Drosophila melanogaster Dmel\CG7409 (CG7409)

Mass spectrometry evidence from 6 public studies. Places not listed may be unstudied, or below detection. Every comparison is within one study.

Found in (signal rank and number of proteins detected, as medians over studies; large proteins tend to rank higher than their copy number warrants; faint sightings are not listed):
whole body — rank 140 of 4300 (2 studies, 96 to 190)
head — rank 540 of 5300 (3 studies, 150 to 1100)

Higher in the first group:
lgl mutant vs wild type, at 18 h [heads of adult Drosophila melanogaster]: 3.3x (n=3)

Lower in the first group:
salm knockdown vs wild type [indirect flight muscles of adult Drosophila melanogaster]: 2.4x (n=2)

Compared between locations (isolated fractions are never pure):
jump muscle vs flight muscle [Drosophila melanogaster]: 3x higher (n=2)